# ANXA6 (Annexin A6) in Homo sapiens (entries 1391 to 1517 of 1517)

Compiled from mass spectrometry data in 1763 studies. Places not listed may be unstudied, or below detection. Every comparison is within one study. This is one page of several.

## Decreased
- human wild-type THP-1 cells; PMA (24 h) vs untreated: 2× (n=4)
- extracellular vesicles from human U266 multiple myeloma cells vs extracellular vesicles from human MM.1s multiple myeloma cells; U266 EVs vs MM.1s EVs: 2.1× (n=3)
- urine of people in living kidney transplantation; recipients 4 weeks after transplantation vs donors before transplantation: 1.7× (n=23)
- tissue-engineered human veins; reconditioning with whole blood vs decellularized: 1.4× (n=15)
- decalcified lumbar vertebral cancellous bone from human cadavers; osteoblastic vs osteolytic prostate cancer bone metastasis: 1.6× (n=14)
- secreted proteins in culture medium of human WI-26 fibroblasts; GRASP55 knockout vs wild type: 1.6× (n=4)

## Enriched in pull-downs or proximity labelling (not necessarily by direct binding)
- anti-FLAG pull-downs from human 293 cells transfected with FLAG-AK2 vs anti-FLAG pull-downs from human 293 cells transfected with empty vector; FLAG-AK2 pull-down vs empty vector pull-down, both SDA crosslinked in cells: 3.3× (n=3)
- immunoprecipitates from human 59M ovarian cancer cells; anti-PP4C vs IgG, control shRNA: quantified only in ctrl PP4C IP (n=3)
- neutravidin pull-downs of biotinylated proteins from human adipocytes differentiated in culture from adipose-derived progenitor cells; PLIN1-APEX2 labeling vs negative control without H2O2, both with forskolin: quantified only in PLIN1 Fsk (n=3)
- extracellular vesicles from primary human adipose-derived stem/stromal cells cultured in serum-free medium vs conditioned medium of primary human adipose-derived stem/stromal cells cultured in serum-free medium; extracellular vesicles vs conditioned medium: quantified only in ASC vesicles (n=3)
- anti-HA immunoprecipitates from human ARPE19 cells with doxycycline-inducible CLN3-HA; CLN3-HA pull-down under starvation vs control pull-down: 2.4× (n=3)
- surface-biotinylated proteins from immortalized human astrocyte cell line; biotin-labelled surface pull-down vs no-biotin control: quantified only in Astro biotin (n=3)
- pull-downs with NeutrAvidin beads from lysates of human bone marrow stromal cells; 6psHA pull-down vs biotin alone: 2.5× (n=5)
- extracellular vesicles from primary human dermal fibroblasts cultured in serum-free medium vs conditioned medium of primary human dermal fibroblasts cultured in serum-free medium; extracellular vesicles vs conditioned medium: 520× (n=3)
- streptavidin pull-downs of BioID-labelled proteins from human Flp-In T-REx 293 cells; UXT BioID vs EGFP BioID, starvation: 2.2× (n=3)
- Strep-Tactin pull-downs from human HEK293 Flp-In T-REx cells stably expressing Strep-HA tagged bait proteins; PP1alpha pull-down vs GFP alone: quantified only in PP1alpha bait (n=3)
- anti-AGT immunoprecipitates from human HEK293 cells; AGT-Mi-expressing cells vs untransfected cells, anti-AGT pull-down: 3.2× (n=3)
- streptavidin pull-downs of biotinylated proteins from human HEK293 cells; APEX2-CFTR WT pull-down vs non-transfected cells: 13× (n=3)
- streptavidin pull-downs of probe-labeled proteins from HEK293 cell lysate; 10 µM P2:9 probe vs DMSO without probe: 2.3× (n=4, technical repeats)
- streptavidin pull-downs of probe-labeled proteins from HEK293 cell lysate; 10 µM P4:30 probe vs DMSO without probe: 3.5× (n=4, technical repeats)
- streptavidin pull-downs of APEX-ABCC4 proximity labeling in ABCC4-knockout HEK293 cells; APEX-ABCC4 vs knockout cells without APEX construct, DMSO-treated: quantified only in ABCC4 DMSO (n=2)
- streptavidin pull-downs of probe-labelled HEK293 cell lysate; alkyne probe ABP816 pull-down vs DMSO: quantified only in Probe ABP816 (n=3)
- acyl-biotin exchange streptavidin pull-downs from human HEK293 cells; hydroxylamine-treated (S-palmitoylated protein enrichment) vs no hydroxylamine control: 14× (n=4)
- Virotrap particles released from human HEK293T cells; GAG-BCAP pull-down vs GAG-eDHFR control: quantified only in BCAP bait (n=3)
- streptavidin pull-downs from human HEK293T cell lysate; Ap3A photoaffinity probe with UV vs beads only: quantified only in Ap3A probe (n=3)
- human 293T cells expressing APEX2 alone or APEX2-tagged ER exit site components; APEX2-SEC12 vs APEX2 alone, in TECPR2 mutant cells: quantified only in MUT SEC12 (n=4)
- human 293T cells expressing APEX2 alone or APEX2-tagged ER exit site components; APEX2-SEC13 vs APEX2 alone, in TECPR2 mutant cells: quantified only in MUT SEC13 (n=4)
- human 293T cells expressing APEX2 alone or APEX2-tagged ER exit site components; APEX2-SEC16A vs APEX2 alone, in TECPR2 mutant cells: quantified only in MUT SEC16A (n=4)
- human 293T cells expressing APEX2 alone or APEX2-tagged ER exit site components; APEX2-SEC24A vs APEX2 alone, in TECPR2 mutant cells: quantified only in MUT SEC24A (n=4)
- human 293T cells expressing APEX2 alone or APEX2-tagged ER exit site components; APEX2-SEC31A vs APEX2 alone, in TECPR2 mutant cells: quantified only in MUT SEC31A (n=4)
- Virotrap particle anti-FLAG pull-downs from human HEK293T cells; PXN full-length pull-down vs eDHFR control: 2× (n=3)
- streptavidin pull-downs of APEX2-labelled proteins from human HEK293T cells expressing APEX2 fusion constructs; wild-type ZFP36L1-APEX2 pull-down vs GFP-APEX2 control: 2.2× (n=3)
- anti-FLAG pull-downs from human HEK293T cells expressing dCas9 and a CXCR4-targeting gRNA; MCP-BEL1-VP16x2 pull-down vs unfused MCP pull-down: quantified only in BEL1-VP16x2 (n=4)
- anti-FLAG pull-downs from human HEK293T cells expressing dCas9 and a CXCR4-targeting gRNA; MCP-VP16x2-BEL1 pull-down vs unfused MCP pull-down: quantified only in VP16x2-BEL1 (n=4)
- anti-FLAG pull-downs from human HEK293T cells expressing dCas9 and a CXCR4-targeting gRNA; MCP-E1A-HSF1-MLLx3 pull-down vs unfused MCP pull-down: quantified only in E1A-HSF1-MLLx3 (n=4)
- anti-FLAG pull-downs from human HEK293T cells expressing dCas9 and a CXCR4-targeting gRNA; MCP-VIRF2-ICP4-11-MLLx3 pull-down vs unfused MCP pull-down: quantified only in VIRF2-ICP4-MLLx3 (n=4)
- normal tumor-adjacent lung tissue of non-small cell lung cancer patients; probe-labelled vs no-probe control, in normal tumor-adjacent tissue: 2.1× (n=10)
- lung tumor tissue of non-small cell lung cancer patients; probe-labelled vs no-probe control, in tumor tissue: 2.6× (n=10)
- anti-galectin-9 immunoprecipitates from human monocyte-derived dendritic cells vs anti-IgG isotype control immunoprecipitates from human monocyte-derived dendritic cells; galectin-9 IP vs isotype IgG IP: 50× (n=3)
- streptavidin pull-downs of biotinylated proteins from human MRC-5/hTERT lung fibroblasts expressing TurboID fusions; IFNAR1-TurboID vs Lyn11-GFP-TurboID, both with IFN-α2 for 20 min: 7× (n=3)
- streptavidin pull-downs of biotinylated proteins from human MRC-5/hTERT lung fibroblasts expressing TurboID fusions; IFNAR1-TurboID vs Lyn11-GFP-TurboID, both with IFN-α2 for 60 min: quantified only in IFNAR1 60 min (n=3)
- surface-biotinylated proteins from human NCH82 glioblastoma cells; biotin-labelled surface pull-down vs no-biotin control: quantified only in NCH82 biotin (n=3)
- KMT2A-rearranged B-cell precursor acute lymphoblastic leukemia patient-derived xenograft cells isolated from spleens of NSG mice; surface biotinylation pull-down vs non-biotinylated control: quantified only in Biotinylated (n=11)
- streptavidin pull-downs from human SH-SY5Y cells stably expressing myc-APEX2-CCNF; APEX2-CCNF biotinylation with biotin-phenol vs without biotin-phenol: 76× (n=3)
- APEX2 proximity-labelling streptavidin pull-downs from human U2OS Flp-In T-REx cells expressing mitochondria-anchored FRB-FIS1; APEX2-ULK1-K46I vs APEX2 alone, both tethered to mitochondria: 6.1× (n=3)
- streptavidin pull-downs of biotin-phenol-labeled proteins from human UW228 medulloblastoma cells expressing FRS2 fusions; FRS2-APEX2 pull-down vs FRS2-mNeonGreen no-APEX control, in serum-free medium: 3.1× (n=3)

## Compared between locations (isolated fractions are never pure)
- Homo sapiens; embryonal carcinoma cells vs foreskin fibroblasts: 2.2× lower (n=3)
- Homo sapiens A549 cells; late vs early endosomes, infected without amphotericin B: 1.6× higher (n=3)
- Homo sapiens extracellular vesicles; adipocyte-fraction EVs vs stromal vascular fraction EVs: 1.9× higher (n=11)
- Homo sapiens; primary adipocytes vs stromal vascular fraction: 2.3× higher (n=7)
- Homo sapiens culture medium; amniotic mesenchymal stem cell medium vs amniotic epithelial cell medium: 4.6× higher (n=3)
- guanidine-HCl extracts of thoracic aortic aneurysm tissue from patients; anion exchange late peak vs protein extract: 1.7× higher (n=4)
- Homo sapiens ascites; EV-rich SEC fraction vs bulk protein SEC fraction: 120× higher (n=12)
- Homo sapiens blood plasma; extracellular vesicles vs neat plasma: 4.2× lower (n=2, technical repeats)
- extracellular vesicles isolated by density gradient from postmortem brain tissue of individuals with Alzheimer's disease; density fraction 4 (endo-lysosomal-enriched EVs) vs fraction 1 (plasma membrane-enriched EVs): 2.4× lower (n=8)
- extracellular vesicles isolated by density gradient from postmortem brain tissue of individuals with Alzheimer's disease; density fraction 7 (mitochondria-enriched EVs) vs fraction 4 (endo-lysosomal-enriched EVs): 1.9× lower (n=8)
- extracellular vesicles isolated by density gradient from postmortem brain tissue of individuals with Alzheimer's disease; density fraction 8 vs fraction 1: 4.2× lower (n=5)
- archival FFPE triple-negative breast cancer tissue, laser-microdissected cellular neighborhoods; immune-enriched vs tumor-enriched cellular neighborhood: 2.1× higher (n=4)
- Homo sapiens culture medium; CAF secretome vs colorectal cancer cell secretome: 3.2× higher (n=9)
- Homo sapiens; cancer-associated fibroblasts vs cancer cell lines: 6.5× higher (n=3)
- Homo sapiens cardiac progenitor cells extracellular vesicles; P1 subpopulation vs unfractionated bulk sEVs: 2.5× higher (n=4)
- small extracellular vesicles from human cardiac progenitor cell cultures, SEC-separated; P1 vs P2 subpopulation: 3.1× higher (n=4)
- small extracellular vesicles from human cardiac progenitor cell cultures, SEC-separated; P3 vs P2 subpopulation: 1.7× higher (n=4)
- Homo sapiens CD4+ T cells; nucleus vs cytosol, resting cells: 6.1× lower (n=3)
- Homo sapiens CD4+ T cells; membrane/organelle fraction vs cytosol, resting cells: 3× lower (n=3)
- Homo sapiens extracellular vesicles; cerebrospinal fluid vs blood plasma, medulloblastoma patients: 2× higher (n=3)
- microdissected layers of human developing neocortex; cortical plate vs ventricular zone: 6.6× lower (n=4, technical repeats)
- Homo sapiens cultured cells; nucleus vs cytoplasm in mock-infected cells: 460× higher (n=4)
- Homo sapiens; cultured fibroblasts vs cultured keratinocytes: 12× higher (n=5)
- conditioned medium of human DiFi colorectal cancer cells grown in a 3D hollow-fiber bioreactor; non-vesicular fraction vs small EVs: quantified only in Small EVs (n=4)
- formalin-fixed paraffin-embedded mid-gestation human fetal brain tissue (14-16 gestational weeks); dorsal subventricular zone vs cerebral cortex: 2.3× higher (n=6)
- Homo sapiens; embryonic stem cells vs foreskin fibroblasts: 8.1× lower (n=3)
- laser-capture microdissected formalin-fixed lung tissue from humans; epithelium overlying fibroblastic foci vs IPF alveoli: 2.6× lower (n=11)
- laser-microdissected epithelial cells from human fallopian tube lesions and high-grade serous carcinoma; FOXJ1-positive vs FOXJ1-negative epithelium: 1.6× lower (n=25)
- laser-capture microdissected formalin-fixed lung tissue from humans; fibroblastic foci vs IPF alveoli: 2.1× higher (n=12)
- Homo sapiens; fibroblasts vs iPSCs: 5.5× higher (n=3)
- Homo sapiens; foreskin fibroblasts vs H9 embryonic stem cells: 3× higher (n=3)
- Homo sapiens; foreskin fibroblasts vs HS980 embryonic stem cells: 2.7× higher (n=3)
- Homo sapiens foreskin fibroblasts; nuclear vs cytoplasmic fraction, mock-infected: 14× lower (n=3)
- Homo sapiens; tumor cell regions vs cancer-associated fibroblast regions: 13× lower (n=3)
- Homo sapiens HBMEC/ciB cells; plasma membrane vs crude membrane in HBMEC/ciB cells: 2.1× higher (n=3)
- Homo sapiens hCMEC/D3 cells; plasma membrane vs crude membrane in hCMEC/D3 cells: 1.8× higher (n=3)
- Homo sapiens; immortalized HCMEC/D3 cells vs primary HBMVEC: 1.7× lower (n=3)
- Homo sapiens; HCT116 vs HCT15 cells, both with BSA vehicle: 2.7× higher (n=6)
- Homo sapiens HEK293F cells; nuclear fraction vs cytoplasmic fraction: 11× lower (n=4)
- Homo sapiens; HT-29 cells vs iPSCs: 5.9× lower (n=3)
- Homo sapiens; Huh-7 Lunet hepatoma cells vs HEK293 cells: 1.8× higher (n=4)
- Homo sapiens; HUVECs vs iPSCs: 7.1× higher (n=3)
- extracellular vesicles from conditioned medium of human Jurkat cells; 30,000 g pellet vs 10,000 g pellet: 1.7× higher (n=3)
- extracellular vesicles from conditioned medium of human Jurkat cells; 100,000 g pellet vs 10,000 g pellet: 3.9× higher (n=3)
- Homo sapiens; KURAMOCHI vs NIHOVCAR3 cells: 13× higher (n=6)
- Homo sapiens; KURAMOCHI vs CAOV3 cells: 2.6× higher (n=6)
- sorted cells of the IDH1-mutant astrocytoma-derived line LGG275 after growth factor withdrawal; CD44-negative GLAST-negative oligodendrocyte-like cells vs CD44-positive GLAST-positive astrocyte-like cells: 1.8× lower (n=3)
- Homo sapiens; liver sinusoidal endothelial cells vs hepatocytes: 4× lower (n=3)
- Homo sapiens; low-density vs normal-density neutrophils, both from G-CSF-treated donors: 1.5× lower (n=6)
- Homo sapiens; MCF-7 vs HEK293 cells: 8.4× lower (n=3)
- Homo sapiens extracellular vesicles; MDA-MB-231 exosomes vs MCF7 exosomes: 5.5× higher (n=4)
- Homo sapiens extracellular vesicles; MDA-MB-453 exosomes vs MCF7 exosomes: 2.5× higher (n=4)
- Homo sapiens; monocytes vs CD8+ T cells: 1.6× lower (n=4)
- serum-free conditioned medium of human MRC5 lung fibroblasts; extracellular vesicle fraction vs soluble factor fraction: 15× higher (n=5)
- human neural stem cells; nucleus vs cytosol: 2.5× lower (n=4)
- Homo sapiens; hSYN1::dTomato+ neurons vs SOX2::EGFP+ progenitors at day 40: 1.9× lower (n=3)
- Homo sapiens; hSYN1::dTomato+ neurons vs SOX2::EGFP+ progenitors at day 60: 2.2× lower (n=3)
- Homo sapiens; hSYN1::dTomato+ neurons vs SOX2::EGFP+ progenitors at day 90: 2.1× lower (n=3)
- Homo sapiens; hSYN1::dTomato+ neurons vs SOX2::EGFP+ progenitors at day 120: 1.4× lower (n=3)
- Homo sapiens; ductal organoids vs exocrine tissue: 14× lower (n=2)
- Homo sapiens; islets vs exocrine tissue, non-pregnant: 1.7× higher (n=6)
- Homo sapiens; stroma vs tumor epithelium: 5.8× higher (n=15)
- Homo sapiens; PC3 vs 22RV1 cells, both vehicle controls in full medium: 4.3× higher (n=2)
- Homo sapiens cell surface; RS4;11 B-ALL cells vs EBV B lymphoblastoid cells: 6.3× lower (n=3)
- Homo sapiens; tumor cell compartment vs stroma compartment, primary tumor: 3.3× lower (n=12)
- formalin-fixed paraffin-embedded mid-gestation human fetal brain tissue (14-16 gestational weeks); spinal cord vs cerebral cortex: 3.9× higher (n=6)
- human SW480 colorectal cancer cells; small extracellular vesicles vs cell lysate: 23× higher (n=3)
- human SW480 colorectal cancer cells; large extracellular vesicles vs cell lysate: 20× higher (n=3)
- human SW480 colorectal cancer cells; small membrane-bound remnants vs cell lysate: 15× higher (n=3)
- human SW620 colorectal cancer cells; small extracellular vesicles vs cell lysate: 15× higher (n=3)
- human SW620 colorectal cancer cells; large extracellular vesicles vs cell lysate: 18× higher (n=3)
- human SW620 colorectal cancer cells; small membrane-bound remnants vs cell lysate: 14× higher (n=3)
- Homo sapiens trophectoderm stem cells; extruded nanovesicles vs whole cell lysate: 81× lower (n=5)
- Homo sapiens trophectoderm stem cells; extracellular vesicles vs whole cell lysate: 3× higher (n=6)
- laser-microdissected formalin-fixed post-mortem human brain tissue; white matter vs cortex in control brain: 1.9× higher (n=3)
- Homo sapiens extracellular vesicles; ZR-75 exosomes vs MCF7 exosomes: 3.5× higher (n=4)

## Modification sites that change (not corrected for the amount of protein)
- K135 ubiquitylation (GlyGly on lysine) (P08133): left atrial appendage tissue of patients undergoing cardiac valve surgery; atrial fibrillation vs sinus rhythm: 2.5× lower (n=3)
- K370 ubiquitylation (GlyGly on lysine) (P08133): left atrial appendage tissue of patients undergoing cardiac valve surgery; atrial fibrillation vs sinus rhythm: 1.6× higher (n=3)
- K406 acetylation (P08133): human HAP1 cells; HDAC3 knockout with catalytically inactive HDAC3 vs wild type: 1.4× lower (n=3)
- K418 ubiquitination (GlyGly on lysine) (P08133): human TMD8 B-cell lymphoma cells; CSK inhibitor (5 min) vs DMSO: 2.1× higher (n=2)
- K81 ubiquitylation (GlyGly on lysine) (P08133): left atrial appendage tissue of patients undergoing cardiac valve surgery; atrial fibrillation vs sinus rhythm: 1.5× lower (n=3)